Sus scrofa HSPBP1 (HSPA (Hsp70) binding protein 1)

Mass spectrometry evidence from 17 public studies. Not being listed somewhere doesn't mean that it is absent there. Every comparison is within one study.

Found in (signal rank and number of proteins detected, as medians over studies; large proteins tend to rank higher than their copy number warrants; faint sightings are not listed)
• pancreatic ductal organoids; rank 1600 of 8300 (1 study)
• sperm; rank 880 of 1700 (1 study)
• endometrium; rank 1600 of 5100 (1 study)
• oocytes; rank 1100 of 1700 (1 study)
• skeletal muscle; rank 1400 of 3000 (1 study)
• pancreas; rank 2200 of 6500 (2 studies, 1800 to 2700)
• caudate nucleus; rank 2000 of 5100 (1 study)
• heart left ventricle; rank 1800 of 3500 (1 study)
• granulosa cells; rank 2000 of 4300 (1 study)
• liver; rank 2300 of 5600 (1 study)
• cerebral cortex; rank 2200 of 4600 (1 study)
• peripheral blood mononuclear cells; rank 1900 of 2800 (1 study)
• longissimus dorsi muscle; rank 2600 of 5100 (1 study)
• right ventricle; rank 2700 of 5000 (1 study)
• anterior pituitary cells; rank 3100 of 6400 (1 study)
• lung; rank 3100 of 6100 (1 study)
• left atrium; rank 2900 of 5200 (1 study)
• right atrium; rank 3200 of 5200 (1 study)
• pituitary gland; rank 3700 of 6400 (1 study)

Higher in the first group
• longissimus dorsi muscle of large-body Lijiang pigs | 6 months vs 0 months old, large-body Lijiang pigs | 1.5-fold (n=3)
• longissimus dorsi muscle of small-body Lijiang pigs | 6 months vs 0 months old, small-body Lijiang pigs | 1.7-fold (n=3)